Title: Proteins co-immunoprecipitated with tagged TAC53 from mitochondria-enriched Trypanosoma brucei cells

The tripartite attachment complex (TAC) links the flagellar basal body to the single mitochondrial genome, the kinetoplast DNA (kDNA), of Trypanosoma brucei, and is needed to segregate the kDNA at cell division. TAC53 (Tb927.2.6100) is a recently identified TAC subunit that sits closest to the kDNA. Here, digitonin-prepared mitochondria-enriched pellets from cells expressing epitope-tagged TAC53 were sonicated, and the cleared lysate was captured on anti-tag beads. The result was compared with control pull-downs to find proteins that co-purify with TAC53.

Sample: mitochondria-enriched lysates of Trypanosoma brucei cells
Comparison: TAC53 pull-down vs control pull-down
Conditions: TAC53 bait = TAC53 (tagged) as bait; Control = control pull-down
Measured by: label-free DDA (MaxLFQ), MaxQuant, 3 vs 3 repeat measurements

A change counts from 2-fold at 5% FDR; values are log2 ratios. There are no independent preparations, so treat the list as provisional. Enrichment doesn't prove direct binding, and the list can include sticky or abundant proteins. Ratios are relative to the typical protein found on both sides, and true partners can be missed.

Of 677 proteins tested, 18 were enriched.

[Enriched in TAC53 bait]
Tb927.2.6100 [+7.2, q=0.0002]

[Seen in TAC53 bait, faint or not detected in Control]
Tb927.8.5260 [3/3 replicates]
Tb927.9.11840 [3/3 replicates]
Tb927.7.4450 [3/3 replicates]
Tb927.7.5680 [3/3 replicates]
Tb927.6.2100 [3/3 replicates]
Tb927.10.7710 [3/3 replicates]
Tb927.10.2810 [3/3 replicates]
Tb927.11.12750 [3/3 replicates]
Tb927.2.4530 [3/3 replicates]
Tb927.8.1980 [3/3 replicates]
Tb10.v4.0033 [3/3 replicates]
Tb927.6.1770 [3/3 replicates]
Tb927.11.16130 [3/3 replicates]
Tb927.4.3850 [3/3 replicates]
Tb927.7.900 [3/3 replicates]
TB927.1.1720 – PPIase cyclophilin-type domain-containing protein [3/3 replicates]
Tb927.8.1150 [3/3 replicates]

TAC53 itself (Tb927.2.6100) heads the list with roughly 150-fold enrichment over the control beads, which confirms the bait was captured. Many of the other enriched proteins were not detected in the control pull-downs, so their fold changes cannot be estimated. They are candidate partners at the TAC–kDNA interface. Because the lysate was sonicated, some partners may be held together indirectly, for example through kDNA. The three replicates per group are technical repeats, not independent biological samples.